== VMP1 Vacuole membrane protein 1 in Sus scrofa ==

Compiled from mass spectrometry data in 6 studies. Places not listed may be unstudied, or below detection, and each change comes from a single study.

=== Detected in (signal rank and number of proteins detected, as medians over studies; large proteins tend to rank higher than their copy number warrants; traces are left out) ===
pituitary gland	no. 2400 of 6400 (1 study)
ileum	no. 2000 of 3300 (1 study)
duodenum	no. 2100 of 3500 (1 study)
liver	no. 2800 of 5600 (1 study)
kidney	no. 2100 of 3300 (1 study)
jejunum	no. 2300 of 3500 (1 study)
pancreatic ductal organoids	no. 3600 of 8300 (1 study)
lung	no. 3500 of 6100 (1 study)